PPP1R2 – Protein phosphatase 1 regulatory inhibitor subunit 2 in Macaca mulatta [F6T1H7]

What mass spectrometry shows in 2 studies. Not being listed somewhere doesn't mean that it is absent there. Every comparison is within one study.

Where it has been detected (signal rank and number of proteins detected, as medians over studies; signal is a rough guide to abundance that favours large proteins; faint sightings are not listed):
* ovary: #93 of 4400 (1 study)
* hypothalamus: #280 of 6100 (1 study)
* lung: #1500 of 6200 (1 study)
* supramarginal gyrus: #2200 of 6200 (1 study)
* thymus: #2400 of 6800 (1 study)
* frontal pole: #2300 of 6000 (1 study)
* skeletal muscle: #1400 of 2000 (1 study)
* superior temporal gyrus: #2400 of 6000 (1 study)
* aortic arch: #2300 of 4800 (1 study)
* pituitary gland: #2900 of 7200 (1 study)
* uterus: #2400 of 4800 (1 study)
* fallopian tube: #3000 of 6400 (1 study)
* femoral vein: #2300 of 3300 (1 study)
* spleen: #3300 of 6400 (1 study)
* cecum: #3500 of 6500 (1 study)
* carotid artery: #2900 of 4500 (1 study)
* ileocecum: #3200 of 5300 (1 study)
* thyroid gland: #3300 of 5000 (1 study)
* adrenal gland: #4200 of 7100 (1 study)
* hippocampus: #3800 of 5800 (1 study)
* duodenum: #4100 of 5900 (1 study)

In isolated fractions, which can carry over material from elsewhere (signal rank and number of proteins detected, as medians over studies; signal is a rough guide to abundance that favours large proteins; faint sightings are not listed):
* prefrontal cortex, heat-stable fraction: #200 of 1200 (1 study)